VHS2, Protein VHS2 in Saccharomyces cerevisiae

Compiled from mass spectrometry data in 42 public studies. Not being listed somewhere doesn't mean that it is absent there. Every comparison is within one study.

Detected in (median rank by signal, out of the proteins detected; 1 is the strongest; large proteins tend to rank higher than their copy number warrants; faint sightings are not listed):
cultured cells  rank 1800 of 3700 (31 studies, middle half 1400 to 2300)
meiotic cells  rank 1600 of 2600 (1 study)

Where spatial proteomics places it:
cytosol  yeast cells

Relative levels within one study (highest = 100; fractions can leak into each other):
fractions of cultured cells: crude membranes 100, whole 67, ER membranes, Rtn1 immunoisolation 64, carbonate-washed membranes 28

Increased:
soluble fraction of Saccharomyces cerevisiae cultures; 46 °C for 30 min vs 25 °C: 2.8-fold (n=3)
haploid Saccharomyces cerevisiae cells grown in SCD medium; prior heat shock vs no heat shock, 1 h glucose starvation: 2.1-fold (n=4)
mitochondria isolated from Saccharomyces cerevisiae YPH499 cells; 37 °C vs 23 °C in wild type: 2-fold (n=4)

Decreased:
Saccharomyces cerevisiae P1 strain colonies grown 4 days on GMA medium; whi2 deletion vs wild type: 1.7-fold (n=3)
Saccharomyces cerevisiae P1 strain colonies grown 4 days on GMA medium; psr1 psr2 double deletion vs wild type: 1.7-fold (n=3)
Saccharomyces cerevisiae cells; 42 °C for 60 min vs 25 °C, Hsf1-depleted Msn2/4-deleted cells: 3.1-fold (n=3)
Saccharomyces cerevisiae W303-derived yeast cells; atg13 deletion vs wild type, both under nitrogen starvation: 1.5-fold (n=3)
Saccharomyces cerevisiae W303-derived yeast cells; atg13 pho81 double deletion vs wild type, both under nitrogen starvation: 1.6-fold (n=3)
whole cells of Saccharomyces cerevisiae strain BY4741; oleate vs glucose as carbon source: 1.8-fold (n=4)

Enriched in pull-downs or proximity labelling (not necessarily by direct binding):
anti-HA pull-downs from Saccharomyces cerevisiae cell lysates; HA-PUB1 WT pull-down vs background control pull-down: 3.5-fold (n=5)

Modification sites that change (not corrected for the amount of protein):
S172 phosphorylation (P40463): Saccharomyces cerevisiae cells grown in SD medium; 8 days of starvation vs exponential growth, both untreated: 2.9-fold lower (n=3)
S175 phosphorylation (P40463): Saccharomyces cerevisiae wild-type cells grown in synthetic dextrose complete medium; nitrogen starvation vs exponential growth, wild type: 1.6-fold lower (n=6)
S177 phosphorylation (P40463): Saccharomyces cerevisiae cells grown in SD medium; 8 days of starvation vs exponential growth, both untreated: 3.2-fold lower (n=3)
S177 phosphorylation (P40463): Saccharomyces cerevisiae wild-type cells grown in synthetic dextrose complete medium; nitrogen starvation vs exponential growth, wild type: 1.9-fold lower (n=6)
S183 phosphorylation (P40463): Saccharomyces cerevisiae wild-type cells grown in synthetic dextrose complete medium; nitrogen starvation vs exponential growth, wild type: 1.6-fold lower (n=6)
S202 phosphorylation (P40463): Saccharomyces cerevisiae wild-type cells grown in synthetic dextrose complete medium; nitrogen starvation vs exponential growth, wild type: 2.4-fold lower (n=6)
S28 phosphorylation (P40463): Saccharomyces cerevisiae wild-type cells grown in synthetic dextrose complete medium; nitrogen starvation vs exponential growth, wild type: 1.6-fold lower (n=6)
S292 phosphorylation (P40463): Saccharomyces cerevisiae wild-type cells grown in synthetic dextrose complete medium; nitrogen starvation vs exponential growth, wild type: 1.6-fold lower (n=6)
S299 phosphorylation (P40463): Saccharomyces cerevisiae wild-type cells grown in synthetic dextrose complete medium; nitrogen starvation vs exponential growth, wild type: 2.6-fold lower (n=6)
S301 phosphorylation (P40463): Saccharomyces cerevisiae wild-type cells grown in synthetic dextrose complete medium; nitrogen starvation vs exponential growth, wild type: 1.9-fold lower (n=6)
S303 phosphorylation (P40463): Saccharomyces cerevisiae cells grown in SD medium; 8 days of starvation vs exponential growth, both untreated: 4.2-fold lower (n=3)
S303 phosphorylation (P40463): Saccharomyces cerevisiae BY4741 cells; starvation vs exponential growth: 5.5-fold lower (n=2)
S316 phosphorylation (P40463): Saccharomyces cerevisiae wild-type cells grown in synthetic dextrose complete medium; nitrogen starvation vs exponential growth, wild type: 3-fold lower (n=6)
S32 phosphorylation (P40463): W303 Saccharomyces cerevisiae cells synchronized in G1 with alpha factor and released; nocodazole mitotic arrest (90 min) vs early S-phase (30 min) after release from G1: 2.1-fold lower (n=3)
S325 phosphorylation (P40463): Saccharomyces cerevisiae cells grown in synthetic dextrose complete medium; rapamycin for 1 h vs untreated, in npr1 deletion cells: 1.5-fold lower (n=3)
S330 phosphorylation (P40463): Saccharomyces cerevisiae BY4741 cells; starvation vs exponential growth: quantified only in Exponential (n=2)
S354 and/or S355 phosphorylation (P40463): Saccharomyces cerevisiae wild-type cells grown in synthetic dextrose complete medium; nitrogen starvation vs exponential growth, wild type: 1.6-fold higher (n=6)
S383 phosphorylation (P40463): Saccharomyces cerevisiae wild-type cells grown in synthetic dextrose complete medium; nitrogen starvation vs exponential growth, wild type: 1.8-fold lower (n=6)
S4 phosphorylation (P40463): Saccharomyces cerevisiae wild-type cells grown in synthetic dextrose complete medium; nitrogen starvation vs exponential growth, wild type: 2.6-fold lower (n=6)
S409 phosphorylation (P40463): Saccharomyces cerevisiae wild-type cells grown in synthetic dextrose complete medium; nitrogen starvation vs exponential growth, wild type: 2.3-fold lower (n=6)
S46 phosphorylation (P40463): Saccharomyces cerevisiae wild-type cells grown in synthetic dextrose complete medium; nitrogen starvation vs exponential growth, wild type: 9.5-fold lower (n=6)
S65 phosphorylation (P40463): Saccharomyces cerevisiae BY4741 cells; starvation vs exponential growth: 6-fold lower (n=2)
S76 phosphorylation (P40463): Saccharomyces cerevisiae cells grown in SD medium; heat shock vs exponential growth, both untreated: 2.4-fold higher (n=3)
S84 phosphorylation (P40463): Saccharomyces cerevisiae wild-type cells grown in synthetic dextrose complete medium; nitrogen starvation vs exponential growth, wild type: 2.7-fold lower (n=6)
S87 phosphorylation (P40463): Saccharomyces cerevisiae wild-type cells grown in synthetic dextrose complete medium; nitrogen starvation vs exponential growth, wild type: 1.7-fold lower (n=6)
S87 phosphorylation (P40463): Saccharomyces cerevisiae BY4741 cells; starvation vs exponential growth: 3.1-fold lower (n=2)
T160 phosphorylation (P40463): W303 Saccharomyces cerevisiae cells synchronized in G1 with alpha factor and released; nocodazole mitotic arrest (90 min) vs early S-phase (30 min) after release from G1: 1.4-fold higher (n=3)
T160 phosphorylation (P40463): Saccharomyces cerevisiae wild-type cells grown in synthetic dextrose complete medium; nitrogen starvation vs exponential growth, wild type: 4.2-fold lower (n=6)
T160 phosphorylation (P40463): Saccharomyces cerevisiae BY4741 cells; starvation vs exponential growth: 2.7-fold lower (n=2)